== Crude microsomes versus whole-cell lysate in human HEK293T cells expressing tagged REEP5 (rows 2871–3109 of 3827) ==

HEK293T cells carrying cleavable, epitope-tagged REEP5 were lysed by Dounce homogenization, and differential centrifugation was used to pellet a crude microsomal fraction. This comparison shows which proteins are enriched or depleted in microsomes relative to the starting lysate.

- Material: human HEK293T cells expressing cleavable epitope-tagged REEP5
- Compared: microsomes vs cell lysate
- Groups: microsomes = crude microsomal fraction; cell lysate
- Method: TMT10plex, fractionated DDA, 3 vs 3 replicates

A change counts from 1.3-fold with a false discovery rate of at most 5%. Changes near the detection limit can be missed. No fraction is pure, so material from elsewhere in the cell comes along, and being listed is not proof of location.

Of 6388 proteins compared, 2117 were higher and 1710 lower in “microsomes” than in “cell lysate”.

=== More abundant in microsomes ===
Gene	Accession	Protein	Factor
SLC2A1	P11166	Solute carrier family 2, facilitated glucose transporter member 1	1.8-fold
SMPD4	Q9NXE4	Sphingomyelin phosphodiesterase 4	1.8-fold
TUSC3	Q13454	Dolichyl-diphosphooligosaccharide--protein glycosyltransferase subunit TUSC3	1.8-fold
IL17RA	Q96F46	Interleukin-17 receptor A	1.8-fold
ALG2	Q9H553	Alpha-1,3/1,6-mannosyltransferase ALG2	1.8-fold
MAGOH	P61326	Protein mago nashi homolog	1.8-fold
EMC3	Q9P0I2	ER membrane protein complex subunit 3	1.8-fold
PPHLN1	Q8NEY8	Periphilin-1	1.8-fold
DPY19L4	Q7Z388	Probable C-mannosyltransferase DPY19L4	1.8-fold
BFAR	Q9NZS9	Bifunctional apoptosis regulator	1.8-fold
SMIM13	P0DJ93	Small integral membrane protein 13	1.8-fold
NPTN	Q9Y639	Neuroplastin	1.8-fold
NR2F1	P10589	COUP transcription factor 1	1.8-fold
RAB23	Q9ULC3	Ras-related protein Rab-23	1.8-fold
PAG1	Q9NWQ8	Phosphoprotein associated with glycosphingolipid-enriched microdomains 1	1.8-fold
PSMA6	P60900	Proteasome subunit alpha type-6	1.8-fold
CCT8	P50990	T-complex protein 1 subunit theta	1.8-fold
RPS5	P46782	Small ribosomal subunit protein uS7	1.8-fold
UTP14A	Q9BVJ6	U3 small nucleolar RNA-associated protein 14 homolog A	1.8-fold
APOL2	Q9BQE5	Apolipoprotein L2	1.8-fold
ZFYVE27	Q5T4F4	Protrudin	1.8-fold
NUDT7	P0C024	Peroxisomal coenzyme A diphosphatase NUDT7	1.8-fold
RANBP1	P43487	Ran-specific GTPase-activating protein	1.8-fold
UFSP2	Q9NUQ7	Ufm1-specific protease 2	1.8-fold
ARL6IP6	Q8N6S5	ADP-ribosylation factor-like protein 6-interacting protein 6	1.8-fold
TAP1	Q03518	Antigen peptide transporter 1	1.8-fold
GPC1	P35052	Glypican-1	1.8-fold
UTP20	O75691	Small subunit processome component 20 homolog	1.8-fold
RRP9	O43818	U3 small nucleolar RNA-interacting protein 2	1.8-fold
ASPH	Q12797	Aspartyl/asparaginyl beta-hydroxylase	1.8-fold
CHID1	Q9BWS9	Chitinase domain-containing protein 1	1.8-fold
PON2	Q15165	Serum paraoxonase/arylesterase 2	1.8-fold
SCARB2	Q14108	Lysosome membrane protein 2	1.8-fold
CDKAL1	Q5VV42	Threonylcarbamoyladenosine tRNA methylthiotransferase	1.8-fold
GRAMD1C	Q8IYS0	Protein Aster-C	1.8-fold
UTP15	Q8TED0	U3 small nucleolar RNA-associated protein 15 homolog	1.8-fold
PHF5A	Q7RTV0	PHD finger-like domain-containing protein 5A	1.8-fold
SMIM7	Q9BQ49	Small integral membrane protein 7	1.8-fold
NRP2	O60462	Neuropilin-2	1.8-fold
DCP1A	Q9NPI6	mRNA-decapping enzyme 1A	1.8-fold
SLC7A2	P52569	Cationic amino acid transporter 2	1.8-fold
PPT1	P50897	Palmitoyl-protein thioesterase 1	1.8-fold
OSBPL5	Q9H0X9	Oxysterol-binding protein-related protein 5	1.8-fold
SSR4	P51571	Translocon-associated protein subunit delta	1.8-fold
GPC4	O75487	Glypican-4	1.8-fold
PURA	Q00577	Transcriptional activator protein Pur-alpha	1.8-fold
DHRS7	Q9Y394	Dehydrogenase/reductase SDR family member 7	1.8-fold
RAB29	O14966	Ras-related protein Rab-7L1	1.8-fold
DCAF13	Q9NV06	DDB1- and CUL4-associated factor 13	1.8-fold
LRP11	Q86VZ4	Low-density lipoprotein receptor-related protein 11	1.8-fold
SNU13	P55769	NHP2-like protein 1	1.8-fold
TMEM181	Q9P2C4	Transmembrane protein 181	1.8-fold
TMEM106B	Q9NUM4	Transmembrane protein 106B	1.8-fold
PPT2	Q9UMR5	Lysosomal thioesterase PPT2	1.8-fold
PIGS	Q96S52	GPI-anchor transamidase component PIGS	1.8-fold
LRRC8A	Q8IWT6	Volume-regulated anion channel subunit LRRC8A	1.8-fold
PTK7	Q13308	Inactive tyrosine-protein kinase 7	1.8-fold
NUP210	Q8TEM1	Nuclear pore membrane glycoprotein 210	1.8-fold
CCDC77	Q9BR77	Coiled-coil domain-containing protein 77	1.8-fold
PLCD3	Q8N3E9	1-phosphatidylinositol 4,5-bisphosphate phosphodiesterase delta-3	1.8-fold
RBM8A	Q9Y5S9	RNA-binding protein 8A	1.8-fold
LIN28B	Q6ZN17	Protein lin-28 homolog B	1.7-fold
MED4	Q9NPJ6	Mediator of RNA polymerase II transcription subunit 4	1.7-fold
WDR43	Q15061	WD repeat-containing protein 43	1.7-fold
SF3B2	Q13435	Splicing factor 3B subunit 2	1.7-fold
STXBP2	Q15833	Syntaxin-binding protein 2	1.7-fold
TOR1A	O14656	Torsin-1A	1.7-fold
GNAS	Q5JWF2	Guanine nucleotide-binding protein G(s) subunit alpha isoforms XLas	1.7-fold
MTHFR	P42898	Methylenetetrahydrofolate reductase (NADPH)	1.7-fold
ERAP1	Q9NZ08	Endoplasmic reticulum aminopeptidase 1	1.7-fold
LYSMD3	Q7Z3D4	LysM and putative peptidoglycan-binding domain-containing protein 3	1.7-fold
RP2	O75695	Protein XRP2	1.7-fold
ARL15	Q9NXU5	ADP-ribosylation factor-like protein 15	1.7-fold
ADAM15	Q13444	Disintegrin and metalloproteinase domain-containing protein 15	1.7-fold
SURF4	O15260	Surfeit locus protein 4	1.7-fold
DAD1	P61803	Dolichyl-diphosphooligosaccharide--protein glycosyltransferase subunit DAD1	1.7-fold
ZCCHC17	Q9NP64	Zinc finger CCHC domain-containing protein 17	1.7-fold
INO80D	Q53TQ3	INO80 complex subunit D	1.7-fold
ENTPD5	O75356	Nucleoside diphosphate phosphatase ENTPD5	1.7-fold
MAGED1	Q9Y5V3	Melanoma-associated antigen D1	1.7-fold
STMN3	Q9NZ72	Stathmin-3	1.7-fold
PLD3	Q8IV08	5'-3' exonuclease PLD3	1.7-fold
SSX2IP	Q9Y2D8	Afadin- and alpha-actinin-binding protein	1.7-fold
RPP38	P78345	Ribonuclease P protein subunit p38	1.7-fold
DNPEP	Q9ULA0	Aspartyl aminopeptidase	1.7-fold
SNRNP40	Q96DI7	U5 small nuclear ribonucleoprotein 40 kDa protein	1.7-fold
GPRC5B	Q9NZH0	G-protein coupled receptor family C group 5 member B	1.7-fold
RPN2	P04844	Dolichyl-diphosphooligosaccharide--protein glycosyltransferase subunit 2	1.7-fold
IKBIP	Q70UQ0	Inhibitor of nuclear factor kappa-B kinase-interacting protein	1.7-fold
PRKD1	Q15139	Serine/threonine-protein kinase D1	1.7-fold
ADCY9	O60503	Adenylate cyclase type 9	1.7-fold
PALM3	A6NDB9	Paralemmin-3	1.7-fold
MEN1	O00255	Menin	1.7-fold
ZNF616	Q08AN1	Zinc finger protein 616	1.7-fold
PSMA2	P25787	Proteasome subunit alpha type-2	1.7-fold
GPX8	Q8TED1	Probable glutathione peroxidase 8	1.7-fold
EGLN1	Q9GZT9	Egl nine homolog 1	1.7-fold
PLXNA3	P51805	Plexin-A3	1.7-fold
GEMIN6	Q8WXD5	Gem-associated protein 6	1.7-fold
BTBD9	Q96Q07	BTB/POZ domain-containing protein 9	1.7-fold
UNC5B	Q8IZJ1	Netrin receptor UNC5B	1.7-fold
MMTAG2	Q9BU76	Multiple myeloma tumor-associated protein 2	1.7-fold
LPCAT3	Q6P1A2	Lysophospholipid acyltransferase 5	1.7-fold
RTN3	O95197	Reticulon-3	1.7-fold
LARP4B	Q92615	La-related protein 4B	1.7-fold
EDEM2	Q9BV94	ER degradation-enhancing alpha-mannosidase-like protein 2	1.7-fold
LHFPL2	Q6ZUX7	LHFPL tetraspan subfamily member 2 protein	1.7-fold
SNRPA1	P09661	U2 small nuclear ribonucleoprotein A'	1.7-fold
ARHGAP32	A7KAX9	Rho GTPase-activating protein 32	1.7-fold
SLC6A9	P48067	Sodium- and chloride-dependent glycine transporter 1	1.7-fold
WDR46	O15213	WD repeat-containing protein 46	1.7-fold
LRP2	P98164	Low-density lipoprotein receptor-related protein 2	1.7-fold
NAAA	Q02083	N-acylethanolamine-hydrolyzing acid amidase	1.7-fold
TMEM51	Q9NW97	Transmembrane protein 51	1.7-fold
DERA	Q9Y315	Deoxyribose-phosphate aldolase	1.7-fold
PSME1	Q06323	Proteasome activator complex subunit 1	1.7-fold
PIGP	P57054	Phosphatidylinositol N-acetylglucosaminyltransferase subunit P	1.7-fold
PSMD14	O00487	26S proteasome non-ATPase regulatory subunit 14	1.7-fold
SYNE1	Q8NF91	Nesprin-1	1.7-fold
HASPIN	Q8TF76	Serine/threonine-protein kinase haspin	1.7-fold

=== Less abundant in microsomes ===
Gene	Protein id	Protein	Factor
TRIM2	Q9C040	Tripartite motif-containing protein 2	1.4-fold
ADO	Q96SZ5	2-aminoethanethiol dioxygenase	1.4-fold
CCDC25	Q86WR0	Coiled-coil domain-containing protein 25	1.4-fold
CNDP2	Q96KP4	Cytosolic non-specific dipeptidase	1.4-fold
HAUS3	Q68CZ6	HAUS augmin-like complex subunit 3	1.4-fold
LAP3	P28838	Cytosol aminopeptidase	1.4-fold
UACA	Q9BZF9	Uveal autoantigen with coiled-coil domains and ankyrin repeats	1.4-fold
CRYGD	P07320	Gamma-crystallin D	1.4-fold
CRYZ	Q08257	Quinone oxidoreductase	1.4-fold
NT5DC1	Q5TFE4	5'-nucleotidase domain-containing protein 1	1.4-fold
IPO4	Q8TEX9	Importin-4	1.4-fold
EML1	O00423	Echinoderm microtubule-associated protein-like 1	1.4-fold
MIDEAS	Q6PJG2	Mitotic deacetylase-associated SANT domain protein	1.4-fold
PARD3	Q8TEW0	Partitioning defective 3 homolog	1.4-fold
PELO	Q9BRX2	Protein pelota homolog	1.4-fold
PPME1	Q9Y570	Protein phosphatase methylesterase 1	1.4-fold
CDK2	P24941	Cyclin-dependent kinase 2	1.4-fold
ADD1	P35611	Alpha-adducin	1.4-fold
PAPSS2	O95340	Bifunctional 3'-phosphoadenosine 5'-phosphosulfate synthase 2	1.4-fold
CSRP2	Q16527	Cysteine and glycine-rich protein 2	1.4-fold
BRD2	P25440	Bromodomain-containing protein 2	1.4-fold
RPUSD2	Q8IZ73	Pseudouridylate synthase RPUSD2	1.4-fold
KDM4A	O75164	Lysine-specific demethylase 4A	1.4-fold
TIPRL	O75663	TIP41-like protein	1.4-fold
ENO2	P09104	Gamma-enolase	1.4-fold
PPP6R3	Q5H9R7	Serine/threonine-protein phosphatase 6 regulatory subunit 3	1.4-fold
ALDH7A1	P49419	Alpha-aminoadipic semialdehyde dehydrogenase	1.4-fold
SNX6	Q9UNH7	Sorting nexin-6	1.4-fold
MTHFD1	P11586	C-1-tetrahydrofolate synthase, cytoplasmic	1.4-fold
IPO7	O95373	Importin-7	1.4-fold
PGM1	P36871	Phosphoglucomutase-1	1.4-fold
MYL6B	P14649	Myosin light chain 6B	1.4-fold
TBC1D15	Q8TC07	TBC1 domain family member 15	1.4-fold
GMPS	P49915	GMP synthase [glutamine-hydrolyzing]	1.4-fold
EIF3F	O00303	Eukaryotic translation initiation factor 3 subunit F	1.4-fold
CAPNS1	P04632	Calpain small subunit 1	1.4-fold
NSMCE4A	Q9NXX6	Non-structural maintenance of chromosomes element 4 homolog A	1.4-fold
TBK1	Q9UHD2	Serine/threonine-protein kinase TBK1	1.4-fold
EXO1	Q9UQ84	Exonuclease 1	1.4-fold
ARHGEF12	Q9NZN5	Rho guanine nucleotide exchange factor 12	1.4-fold
ARHGDIA	P52565	Rho GDP-dissociation inhibitor 1	1.4-fold
RIDA	P52758	2-iminobutanoate/2-iminopropanoate deaminase	1.4-fold
LRRC42	Q9Y546	Leucine-rich repeat-containing protein 42	1.4-fold
TBC1D9	Q6ZT07	TBC1 domain family member 9	1.4-fold
ABL1	P00519	Tyrosine-protein kinase ABL1	1.4-fold
DPCD	Q9BVM2	Protein DPCD	1.4-fold
GRHPR	Q9UBQ7	Glyoxylate reductase/hydroxypyruvate reductase	1.4-fold
USP24	Q9UPU5	Ubiquitin carboxyl-terminal hydrolase 24	1.4-fold
IST1	P53990	IST1 homolog	1.4-fold
SPAG5	Q96R06	Sperm-associated antigen 5	1.4-fold
TRAPPC12	Q8WVT3	Trafficking protein particle complex subunit 12	1.4-fold
LRSAM1	Q6UWE0	E3 ubiquitin-protein ligase LRSAM1	1.4-fold
NAA11	Q9BSU3	N-alpha-acetyltransferase 11	1.4-fold
CHMP2B	Q9UQN3	Charged multivesicular body protein 2b	1.4-fold
BOD1L1	Q8NFC6	Biorientation of chromosomes in cell division protein 1-like 1	1.4-fold
MAP3K4	Q9Y6R4	Mitogen-activated protein kinase kinase kinase 4	1.4-fold
COPS7A	Q9UBW8	COP9 signalosome complex subunit 7a	1.4-fold
NAV1	Q8NEY1	Neuron navigator 1	1.4-fold
THOP1	P52888	Thimet oligopeptidase	1.4-fold
IDE	P14735	Insulin-degrading enzyme	1.4-fold
GRIP1	Q9Y3R0	Glutamate receptor-interacting protein 1	1.4-fold
AK1	P00568	Adenylate kinase isoenzyme 1	1.4-fold
CCDC186	Q7Z3E2	Coiled-coil domain-containing protein 186	1.4-fold
ANKZF1	Q9H8Y5	tRNA endonuclease ANKZF1	1.4-fold
CNTRL	Q7Z7A1	Centriolin	1.4-fold
ARHGAP21	Q5T5U3	Rho GTPase-activating protein 21	1.4-fold
ELMO1	Q92556	Engulfment and cell motility protein 1	1.4-fold
FHIP1B	Q8N612	FHF complex subunit HOOK-interacting protein 1B	1.4-fold
ARHGAP18	Q8N392	Rho GTPase-activating protein 18	1.4-fold
TIGAR	Q9NQ88	Fructose-2,6-bisphosphatase TIGAR	1.4-fold
CTNNBL1	Q8WYA6	Beta-catenin-like protein 1	1.4-fold
APRT	P07741	Adenine phosphoribosyltransferase	1.4-fold
TTC27	Q6P3X3	Tetratricopeptide repeat protein 27	1.4-fold
PUS1	Q9Y606	Pseudouridylate synthase 1 homolog	1.4-fold
ASAP2	O43150	Arf-GAP with SH3 domain, ANK repeat and PH domain-containing protein 2	1.4-fold
HIRIP3	Q9BW71	HIRA-interacting protein 3	1.4-fold
DLGAP5	Q15398	Disks large-associated protein 5	1.4-fold
PALLD	Q8WX93	Palladin	1.4-fold
PGLS	O95336	6-phosphogluconolactonase	1.4-fold
KIF18B	Q86Y91	Kinesin-like protein KIF18B	1.4-fold
SMAP1	Q8IYB5	Stromal membrane-associated protein 1	1.4-fold
RNPEP	Q9H4A4	Aminopeptidase B	1.4-fold
HTT	P42858	Huntingtin	1.4-fold
HIVEP1	P15822	Zinc finger protein 40	1.4-fold
SOD1	P00441	Superoxide dismutase [Cu-Zn]	1.4-fold
ZNF148	Q9UQR1	Zinc finger protein 148	1.4-fold
MTRR	Q9UBK8	Methionine synthase reductase	1.4-fold
TAF15	Q92804	TATA-binding protein-associated factor 2N	1.4-fold
CLUH	O75153	Clustered mitochondria protein homolog	1.4-fold
LTA4H	P09960	Leukotriene A-4 hydrolase	1.4-fold
SRCAP	Q6ZRS2	Helicase SRCAP	1.4-fold
PHGDH	O43175	D-3-phosphoglycerate dehydrogenase	1.4-fold
IDI1	Q13907	Isopentenyl-diphosphate Delta-isomerase 1	1.4-fold
ZRANB1	Q9UGI0	Ubiquitin thioesterase ZRANB1	1.4-fold
IMPA2	O14732	Inositol monophosphatase 2	1.4-fold
TBC1D5	Q92609	TBC1 domain family member 5	1.4-fold
SOX6	P35712	Transcription factor SOX-6	1.4-fold
MTMR3	Q13615	Phosphatidylinositol-3,5-bisphosphate 3-phosphatase MTMR3	1.3-fold
PHF12	Q96QT6	PHD finger protein 12	1.3-fold
RPS6KC1	Q96S38	Ribosomal protein S6 kinase delta-1	1.3-fold
PSMG3	Q9BT73	Proteasome assembly chaperone 3	1.3-fold
VPS72	Q15906	Vacuolar protein sorting-associated protein 72 homolog	1.3-fold
PDCD2L	Q9BRP1	Programmed cell death protein 2-like	1.3-fold
SNX7	Q9UNH6	Sorting nexin-7	1.3-fold
PIP4K2B	P78356	Phosphatidylinositol 5-phosphate 4-kinase type-2 beta	1.3-fold
CNTLN	Q9NXG0	Centlein	1.3-fold
TBCD	Q9BTW9	Tubulin-specific chaperone D	1.3-fold
FTO	Q9C0B1	Alpha-ketoglutarate-dependent dioxygenase FTO	1.3-fold
AP3S1	Q92572	AP-3 complex subunit sigma-1	1.3-fold
GNL1	P36915	Guanine nucleotide-binding protein-like 1	1.3-fold
TRIM25	Q14258	E3 ubiquitin/ISG15 ligase TRIM25	1.3-fold
VPS36	Q86VN1	Vacuolar protein-sorting-associated protein 36	1.3-fold
MAP1S	Q66K74	Microtubule-associated protein 1S	1.3-fold
EIF5	P55010	Eukaryotic translation initiation factor 5	1.3-fold
PLAA	Q9Y263	Phospholipase A-2-activating protein	1.3-fold
TBL1XR1	Q9BZK7	F-box-like/WD repeat-containing protein TBL1XR1	1.3-fold
POLE	Q07864	DNA polymerase epsilon catalytic subunit A	1.3-fold
GPS1	Q13098	COP9 signalosome complex subunit 1	1.3-fold
KLHDC4	Q8TBB5	Kelch domain-containing protein 4	1.3-fold